Citrobacter rodentium kfcC, Putative fimbrial subunit [D2TIR7]

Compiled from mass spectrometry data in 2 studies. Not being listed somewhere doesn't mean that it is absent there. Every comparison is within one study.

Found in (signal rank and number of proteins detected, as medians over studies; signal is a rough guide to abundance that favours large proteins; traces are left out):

- colon epithelium (Mus musculus with Citrobacter rodentium) — rank 4100 of 6300 (1 study)

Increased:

- EpCAM+ colonic epithelial cells sorted from distal colon of C57BL/6 mice | wild-type C. rodentium-attached cells (6 dpi) vs uninfected | 25x (n=3)
- EpCAM+ colonic epithelial cells sorted from distal colon of C57BL/6 mice | CRM12 C. rodentium-attached cells (6 dpi) vs uninfected | 11x (n=3)
- EpCAM+ colonic epithelial cells sorted from distal colon of C57BL/6 mice | C. rodentium-attached vs non-attached cells, wild-type infection at 6 dpi | 13x (n=3)
- EpCAM+ colonic epithelial cells sorted from distal colon of C57BL/6 mice | C. rodentium-attached vs non-attached cells, CRM12 infection at 6 dpi | 6.2x (n=3)